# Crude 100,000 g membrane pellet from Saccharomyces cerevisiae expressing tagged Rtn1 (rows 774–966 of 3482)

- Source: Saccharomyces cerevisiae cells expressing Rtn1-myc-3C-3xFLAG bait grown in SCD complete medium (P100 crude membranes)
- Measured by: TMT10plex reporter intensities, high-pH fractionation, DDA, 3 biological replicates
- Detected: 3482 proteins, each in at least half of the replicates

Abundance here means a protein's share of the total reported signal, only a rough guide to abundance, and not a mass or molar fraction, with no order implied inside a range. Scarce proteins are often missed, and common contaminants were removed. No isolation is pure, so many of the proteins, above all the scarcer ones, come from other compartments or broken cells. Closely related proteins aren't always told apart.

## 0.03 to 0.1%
- ACT1 Actin [P60010]	annotated in: cytoplasm and cytoskeleton
- ALO1 D-arabinono-1,4-lactone oxidase [P54783]	annotated in: mitochondrion
- ANP1 Mannan polymerase II complex ANP1 subunit [P32629]	annotated in: endoplasmic reticulum and Golgi
- APL3 AP-2 complex subunit alpha [P38065]	annotated in: cell membrane and membrane
- APL5 AP-3 complex subunit delta [Q08951]	annotated in: Golgi and cytoplasmic vesicle
- ARD1 N-terminal acetyltransferase A complex catalytic subunit ARD1 [P07347]	annotated in: cytoplasm
- ATP7 ATP synthase subunit d, mitochondrial [P30902]	annotated in: mitochondrion
- BEM1 Bud emergence protein 1 [P29366]	annotated in: cytoplasm and cytoskeleton
- BOI2 BEM1-interacting protein 2 [P39969]	annotated in: bud and bud neck
- BRR2 Pre-mRNA-splicing helicase BRR2 [P32639]	annotated in: nucleus
- BUD6 Bud site selection protein 6 [P41697]
- BUL1 Ubiquitin ligase-binding protein BUL1 [P48524]	annotated in: cytoplasm
- CDC53 Cell division control protein 53 [Q12018]	annotated in: cytoplasm and nucleus
- CHS5 Chitin biosynthesis protein CHS5 [Q12114]	annotated in: Golgi
- CIT2 Citrate synthase, peroxisomal [P08679]	annotated in: cytoplasm and peroxisome
- CRM1 Exportin-1 [P30822]	annotated in: nucleus and cytoplasm
- CUE5 Ubiquitin-binding protein CUE5 [Q08412]	annotated in: cytoplasm
- DPL1 Sphingosine-1-phosphate lyase [Q05567]	annotated in: endoplasmic reticulum
- ECM1 Shuttling pre-60S factor ECM1 [P39715]	annotated in: nucleus and nucleolus
- EMP70 Transmembrane 9 superfamily member 1 [P32802]	annotated in: endosome membrane and vacuole
- ENT2 Epsin-2 [Q05785]	annotated in: cytoplasm and membrane
- ENT3 Epsin-3 [P47160]	annotated in: cytoplasm and Golgi
- ERG27 3-keto-steroid reductase ERG27 [Q12452]	annotated in: endoplasmic reticulum and lipid droplet
- ERV41 ER-derived vesicles protein ERV41 [Q04651]	annotated in: endoplasmic reticulum and Golgi
- EXO84 Exocyst complex component EXO84 [P38261]	annotated in: cytoplasmic vesicle and secretory vesicle
- FPR3 Peptidyl-prolyl cis-trans isomerase [P38911]	annotated in: nucleus and nucleolus
- GAR1 H/ACA ribonucleoprotein complex subunit GAR1 [P28007]	annotated in: nucleus and nucleolus
- GAS5 1,3-beta-glucanosyltransferase GAS5 [Q08193]	annotated in: secreted and cell wall
- GCN2 eIF-2-alpha kinase GCN2 [P15442]	annotated in: cytoplasm
- GPT2 Glycerol-3-phosphate O-acyltransferase 2 [P36148]	annotated in: lipid droplet and endoplasmic reticulum
- GTS1 Protein GTS1 [P40956]	annotated in: nucleus
- HCH1 Hsp90 co-chaperone HCH1 [P53834]	annotated in: cytoplasm and nucleus
- HEH2 Inner nuclear membrane protein HEH2 [Q03281]	annotated in: nucleus
- HRD3 ERAD-associated E3 ubiquitin-protein ligase component HRD3 [Q05787]	annotated in: endoplasmic reticulum
- HSP78 Heat shock protein 78, mitochondrial [P33416]	annotated in: mitochondrion
- HXT1 Low-affinity glucose transporter HXT1 [P32465]	annotated in: membrane
- ISD11 Protein ISD11 [Q6Q560]	annotated in: mitochondrion
- KRI1 Protein KRI1 [P42846]	annotated in: nucleus and nucleolus
- LRO1 Phospholipid:diacylglycerol acyltransferase [P40345]	annotated in: endoplasmic reticulum and nucleus
- LYS1 Saccharopine dehydrogenase [NAD(+), L-lysine-forming] [P38998]	annotated in: peroxisome
- MPD2 Protein disulfide isomerase MPD2 [Q99316]	annotated in: endoplasmic reticulum
- MRPL17 Large ribosomal subunit protein mL46 [P36528]	annotated in: mitochondrion
- MSC1 Meiotic sister chromatid recombination protein 1 [Q03104]
- NST1 Stress response protein NST1 [P53935]	annotated in: cytoplasm
- NUP145 Nucleoporin NUP145 [P49687]	annotated in: nucleus and nuclear pore complex
- NUP60 Nucleoporin NUP60 [P39705]	annotated in: nucleus and nuclear pore complex
- NUP82 Nucleoporin NUP82 [P40368]	annotated in: nucleus and nuclear pore complex
- NUS1 Dehydrodolichyl diphosphate synthase complex subunit NUS1 [Q12063]	annotated in: endoplasmic reticulum and lipid droplet
- OLE1 Acyl-CoA desaturase 1 [P21147]	annotated in: endoplasmic reticulum
- PAR32 Protein PAR32 [Q12515]	annotated in: cytoplasm
- PDP3 NuA3 HAT complex component PDP3 [Q06188]	annotated in: nucleus and cytoplasm
- PKH3 Serine/threonine-protein kinase PKH3 [Q03306]
- POL2 DNA polymerase epsilon catalytic subunit A [P21951]	annotated in: nucleus
- PXR1 Protein PXR1 [P53335]	annotated in: nucleus and nucleolus
- RAD50 DNA repair protein RAD50 [P12753]	annotated in: nucleus and chromosome
- RET2 Coatomer subunit delta [P43621]	annotated in: cytoplasm and Golgi
- RIF1 Telomere length regulator protein RIF1 [P29539]	annotated in: nucleus and chromosome
- ROT2 Glucosidase 2 subunit alpha [P38138]	annotated in: endoplasmic reticulum
- RPB5 DNA-directed RNA polymerases I, II, and III subunit RPABC1 [P20434]	annotated in: nucleus
- RPL4A Large ribosomal subunit protein uL4A [P10664]	annotated in: cytoplasm and nucleus
- RPN5 26S proteasome regulatory subunit RPN5 [Q12250]
- RTF1 RNA polymerase-associated protein RTF1 [P53064]	annotated in: nucleus and nucleoplasm
- RVB1 RuvB-like protein 1 [Q03940]	annotated in: nucleus
- SBH2 Protein transport protein SBH2 [P52871]	annotated in: endoplasmic reticulum
- SCL1 Proteasome subunit alpha type-1 [P21243]	annotated in: cytoplasm and nucleus
- SEC12 Guanine nucleotide-exchange factor SEC12 [P11655]	annotated in: endoplasmic reticulum and Golgi
- SEC17 Alpha-soluble NSF attachment protein [P32602]	annotated in: membrane
- SET2 Histone-lysine N-methyltransferase, H3 lysine-36 specific [P46995]	annotated in: nucleus and chromosome
- SFH5 Phosphatidylinositol transfer protein SFH5 [P47008]	annotated in: cytoplasm and endoplasmic reticulum
- SHY1 Cytochrome oxidase assembly protein SHY1 [P53266]	annotated in: mitochondrion
- SKI8 Antiviral protein SKI8 [Q02793]	annotated in: cytoplasm and nucleus
- SLF1 Protein SLF1 [Q12034]
- SPT6 Transcription elongation factor SPT6 [P23615]	annotated in: nucleus and chromosome
- SPT7 SAGA complex subunit SPT7 [P35177]	annotated in: nucleus
- SRO7 Lethal(2) giant larvae protein homolog SRO7 [Q12038]	annotated in: cytoplasm and cell membrane
- SUI1 Eukaryotic translation initiation factor eIF-1 [P32911]
- TAF4 Transcription initiation factor TFIID subunit 4 [P50105]	annotated in: nucleus
- TCD1 tRNA threonylcarbamoyladenosine dehydratase 1 [P38756]	annotated in: mitochondrion
- TIP20 Protein transport protein TIP20 [P33891]	annotated in: endoplasmic reticulum
- VPS29 Vacuolar protein sorting-associated protein 29 [P38759]
- YET1 Endoplasmic reticulum transmembrane protein 1 [P35723]	annotated in: endoplasmic reticulum
- YHR097C Uncharacterized protein YHR097C [P38809]	annotated in: cytoplasm and nucleus
- YHR127W Uncharacterized protein YHR127W [P38833]
- YML6 Large ribosomal subunit protein uL4m [P51998]	annotated in: mitochondrion
- YRB2 Ran-specific GTPase-activating protein 2 [P40517]	annotated in: nucleus

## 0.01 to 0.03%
- AGP1 General amino acid permease AGP1 [P25376]	annotated in: cell membrane
- AIM24 Altered inheritance of mitochondria protein 24, mitochondrial [P47127]	annotated in: mitochondrion
- ALE1 Lysophospholipid acyltransferase [Q08548]	annotated in: endoplasmic reticulum
- AST1 Protein AST1 [P35183]	annotated in: cell membrane and membrane raft
- ATG26 Sterol 3-beta-glucosyltransferase [Q06321]	annotated in: cytoplasm and membrane
- ATP4 ATP synthase subunit 4, mitochondrial [P05626]	annotated in: mitochondrion
- BAP2 Leu/Val/Ile amino-acid permease [P38084]	annotated in: cell membrane
- CAM1 Elongation factor 1-gamma 1 [P29547]	annotated in: cytoplasm and nucleus
- CBP3 Protein CBP3, mitochondrial [P21560]	annotated in: mitochondrion
- CDC28 Cyclin-dependent kinase 1 [P00546]
- CDC9 DNA ligase 1 [P04819]	annotated in: mitochondrion and nucleus
- COQ11 MIOREX complex component 2 [Q05892]	annotated in: mitochondrion
- CUB1 Cu(2+) suppressing and bleomycin sensitive protein 1 [Q08977]	annotated in: cytoplasm and nucleus
- CWP1 Cell wall protein CWP1 [P28319]	annotated in: secreted and cell wall
- CYB5 Cytochrome b5 [P40312]	annotated in: endoplasmic reticulum and microsome membrane
- DHR2 Probable ATP-dependent RNA helicase DHR2 [P36009]	annotated in: nucleus and nucleolus
- DLD3 D-2-hydroxyglutarate--pyruvate transhydrogenase DLD3 [P39976]	annotated in: cytoplasm
- DNM1 Dynamin-related protein DNM1 [P54861]	annotated in: mitochondrion
- EHT1 Medium-chain fatty acid ethyl ester synthase/esterase 2 [P38295]
- EMW1 Essential for maintenance of the cell wall protein 1 [P42842]	annotated in: cytoplasm and nucleus
- ENT5 Epsin-5 [Q03769]	annotated in: cytoplasm and endosome membrane
- ESF2 Pre-rRNA-processing protein ESF2 [P53743]	annotated in: nucleus and nucleolus
- ETR1 Enoyl-[acyl-carrier-protein] reductase, mitochondrial [P38071]	annotated in: mitochondrion
- FLC2 Flavin carrier protein 2 [P39719]	annotated in: endoplasmic reticulum
- FMP41 Oxaloacetate tautomerase FMP41, mitochondrial [P53889]	annotated in: mitochondrion
- FPR4 FK506-binding protein 4 [Q06205]	annotated in: nucleus
- GAL11 Mediator of RNA polymerase II transcription subunit 15 [P19659]	annotated in: nucleus
- GCD7 Translation initiation factor eIF2B subunit beta [P32502]	annotated in: cytoplasm and cytosol
- GET2 Golgi to ER traffic protein 2 [P40056]	annotated in: endoplasmic reticulum and Golgi
- GET3 ATPase GET3 [Q12154]	annotated in: cytoplasm and endoplasmic reticulum
- GGA1 ADP-ribosylation factor-binding protein GGA1 [Q06336]	annotated in: Golgi
- GGC1 Mitochondrial GTP/GDP carrier protein 1 [P38988]	annotated in: mitochondrion
- GLE2 mRNA export factor GLE2 [P40066]	annotated in: nucleus and nuclear pore complex
- GTT1 Glutathione S-transferase 1 [P40582]	annotated in: endoplasmic reticulum
- HER1 HMG2-induced ER-remodeling protein 1 [Q12276]	annotated in: cytoplasm
- HHT1 Histone H3 [P61830]	annotated in: nucleus and chromosome
- HIS5 Histidinol-phosphate aminotransferase [P07172]
- HMG1 3-hydroxy-3-methylglutaryl-coenzyme A reductase 1 [P12683]	annotated in: endoplasmic reticulum and nucleus
- HMO1 High mobility group protein 1 [Q03973]	annotated in: nucleus and nucleolus
- HOS3 Histone deacetylase HOS3 [Q02959]	annotated in: nucleus
- HPR1 THO complex subunit HPR1 [P17629]	annotated in: nucleus
- IDH1 Isocitrate dehydrogenase [NAD] subunit 1, mitochondrial [P28834]	annotated in: mitochondrion
- IDH2 Isocitrate dehydrogenase [NAD] subunit 2, mitochondrial [P28241]	annotated in: mitochondrion
- IML1 Vacuolar membrane-associated protein IML1 [P47170]	annotated in: vacuole
- IRA1 Inhibitory regulator protein IRA1 [P18963]	annotated in: cytoplasm
- KRE6 Beta-glucan synthesis-associated protein KRE6 [P32486]	annotated in: Golgi
- LAS17 Proline-rich protein LAS17 [Q12446]
- LSO2 Protein LSO2 [Q3E772]	annotated in: nucleus and cytoplasm
- MAK16 Protein MAK16 [P10962]	annotated in: nucleus
- MAM3 Protein MAM3 [Q12296]	annotated in: vacuole
- MAP2 Methionine aminopeptidase 2 [P38174]	annotated in: cytoplasm
- MCR1 NADH-cytochrome b5 reductase 2 [P36060]	annotated in: mitochondrion
- MDJ1 DnaJ homolog 1, mitochondrial [P35191]	annotated in: mitochondrion
- MET3 Sulfate adenylyltransferase [P08536]	annotated in: cytoplasm
- MGM101 Mitochondrial genome maintenance protein MGM101 [P32787]	annotated in: mitochondrion
- MIR1 Mitochondrial phosphate carrier protein [P23641]	annotated in: mitochondrion
- MKT1 Post-transcriptional regulator MKT1 [P40850]	annotated in: cytoplasm and cytosol
- MNN10 Probable alpha-1,6-mannosyltransferase MNN10 [P50108]	annotated in: endoplasmic reticulum and Golgi
- MOT1 TATA-binding protein-associated factor MOT1 [P32333]	annotated in: mitochondrion and nucleus
- MRPL10 Large ribosomal subunit protein uL15m [P36520]	annotated in: mitochondrion
- NBA1 Protein NBA1 [Q08229]	annotated in: bud neck and cytoplasm
- NDC1 Nucleoporin NDC1 [P32500]	annotated in: nucleus and nuclear pore complex
- NPR1 Nitrogen permease reactivator protein [P22211]	annotated in: cytoplasm
- NUP1 Nucleoporin NUP1 [P20676]	annotated in: nucleus and nuclear pore complex
- OAC1 Mitochondrial oxaloacetate transport protein [P32332]	annotated in: mitochondrion
- PAM16 Mitochondrial import inner membrane translocase subunit TIM16 [P42949]	annotated in: mitochondrion
- PDR12 ATP-dependent permease PDR12 [Q02785]	annotated in: cell membrane
- PDR17 Phosphatidylinositol transfer protein PDR17 [P53844]	annotated in: cytoplasm and microsome
- PEX14 Peroxisomal membrane protein PEX14 [P53112]	annotated in: peroxisome
- PGA3 Plasma membrane-associated coenzyme Q6 reductase PGA3 [Q12746]	annotated in: cell membrane and endoplasmic reticulum
- PNC1 Nicotinamidase [P53184]	annotated in: cytoplasm and nucleus
- POB3 FACT complex subunit POB3 [Q04636]	annotated in: nucleus and chromosome
- POL1 DNA polymerase alpha catalytic subunit A [P13382]	annotated in: nucleus
- PRS3 Ribose-phosphate pyrophosphokinase 3 [P38689]	annotated in: cytoplasm
- PRS5 Ribose-phosphate pyrophosphokinase 5 [Q12265]	annotated in: cytoplasm
- PTA1 Pre-tRNA-processing protein PTA1 [Q01329]	annotated in: nucleus
- PTH2 Peptidyl-tRNA hydrolase 2 [P34222]	annotated in: cytoplasm
- PWP1 Periodic tryptophan protein 1 [P21304]
- RGD1 RHO GTPase-activating protein RGD1 [P38339]	annotated in: cytoplasm
- RGD2 Rho-GTPase-activating protein RGD2 [P43556]
- RIX7 Ribosome biogenesis ATPase RIX7 [Q07844]	annotated in: nucleus and nucleolus
- RPA43 DNA-directed RNA polymerase I subunit RPA43 [P46669]	annotated in: nucleus and nucleolus
- RPL36A Large ribosomal subunit protein eL36A [P05745]	annotated in: cytoplasm
- RPL9A Large ribosomal subunit protein uL6A [P05738]	annotated in: cytoplasm
- RPT5 26S proteasome regulatory subunit 6A [P33297]	annotated in: cytoplasm and nucleus
- RQC1 Ribosome quality control complex subunit 1 [Q05468]	annotated in: cytoplasm
- SEA4 SEH-associated protein 4 [P38164]	annotated in: cytoplasm and vacuole
- SEC1 Protein transport protein SEC1 [P30619]
- SEC27 Coatomer subunit beta' [P41811]	annotated in: cytoplasm and Golgi
- SEC66 Translocation protein SEC66 [P33754]	annotated in: endoplasmic reticulum
- SKP1 Suppressor of kinetochore protein 1 [P52286]	annotated in: cytoplasm and nucleus
- SMC2 Structural maintenance of chromosomes protein 2 [P38989]	annotated in: nucleus and cytoplasm
- SPC42 Spindle pole body component SPC42 [P36094]	annotated in: nucleus and cytoplasm
- SRV2 Adenylyl cyclase-associated protein [P17555]	annotated in: cytoplasm and cytoskeleton
- SUA7 Transcription initiation factor IIB [P29055]	annotated in: nucleus
- SYG1 Protein SYG1 [P40528]	annotated in: cell membrane
- TDH1 Glyceraldehyde-3-phosphate dehydrogenase 1 [P00360]	annotated in: cytoplasm
- TMA22 Translation machinery-associated protein 22 [P47089]	annotated in: cytoplasm
- TPS1 Alpha,alpha-trehalose-phosphate synthase [UDP-forming] 56 kDa subunit [Q00764]	annotated in: cytoplasm
- UBX7 UBX domain-containing protein 7 [P38349]	annotated in: endoplasmic reticulum
- UFD2 E4 ubiquitin-protein ligase UFD2 [P54860]	annotated in: cytoplasm and nucleus
- UTP9 U3 small nucleolar RNA-associated protein 9 [P38882]	annotated in: nucleus and nucleolus
- VMA8 V-type proton ATPase subunit D [P32610]	annotated in: vacuole
- VSB1 Vacuolar basic amino acid transporter VSB1 [P53273]	annotated in: vacuole
- YGL082W Uncharacterized protein YGL082W [P53155]	annotated in: cytoplasm and nucleus
- YGR026W Uncharacterized membrane protein YGR026W [P53217]	annotated in: cell membrane
- YPT52 GTP-binding protein YPT52 [P36018]	annotated in: cell membrane and endoplasmic reticulum
- YVH1 Tyrosine-protein phosphatase YVH1 [Q02256]